== Chlamydomonas reinhardtii CHLRE_06g249750v5 Uncharacterized protein ==

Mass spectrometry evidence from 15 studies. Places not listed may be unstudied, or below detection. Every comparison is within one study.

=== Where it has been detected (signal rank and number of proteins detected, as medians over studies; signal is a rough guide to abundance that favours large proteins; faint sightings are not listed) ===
- cultured cells | rank 1200 of 2800 (14 studies, middle half 910 to 1300)

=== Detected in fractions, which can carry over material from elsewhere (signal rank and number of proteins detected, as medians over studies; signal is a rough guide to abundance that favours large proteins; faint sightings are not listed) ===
- cultured cells, thylakoid membranes | rank 370 of 1300 (1 study)

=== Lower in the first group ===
- Chlamydomonas reinhardtii cells grown photoautotrophically in TP medium (strains CC-124, CC-125 and CC-4375 IFT46::YFP) | high light for 24 h vs normal light | 1.5× (n=12)